Arabidopsis thaliana At4g32285 – Probable clathrin assembly protein At4g32285

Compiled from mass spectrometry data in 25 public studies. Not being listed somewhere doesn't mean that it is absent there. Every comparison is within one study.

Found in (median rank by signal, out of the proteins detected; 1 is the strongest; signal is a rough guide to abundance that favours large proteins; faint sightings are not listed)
* cultured cells | no. 1400 of 5100 (2 studies, 1400 to 1500)
* leaf epidermis (Arabidopsis thaliana with Fusarium graminearum) | no. 1600 of 3600 (1 study)
* root | no. 2000 of 5700 (6 studies, 1800 to 2500)
* shoot | no. 2400 of 6000 (3 studies, 2400 to 3400)
* seedling | no. 2300 of 5400 (8 studies, middle half 1600 to 2500)
* seed | no. 2900 of 7800 (1 study)
* cell suspension culture | no. 2300 of 4800 (1 study)
* whole plant | no. 3300 of 8500 (2 studies, 2200 to 4400)

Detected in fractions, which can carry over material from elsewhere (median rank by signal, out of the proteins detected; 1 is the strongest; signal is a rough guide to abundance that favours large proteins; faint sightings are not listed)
* cultured cells, clathrin-coated vesicles | no. 18 of 3400 (1 study)
* root, plasma membrane | no. 430 of 4800 (1 study)
* leaf, membranes | no. 730 of 2600 (1 study)

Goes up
* Arabidopsis thaliana suspension cell cultures; phosphite vs phosphate-starved: 1.6-fold (n=4)
* seeds of Arabidopsis thaliana accession Col-0; imbibed (48 h) vs freshly harvested seeds, polysomal fraction: 4.3-fold (n=3)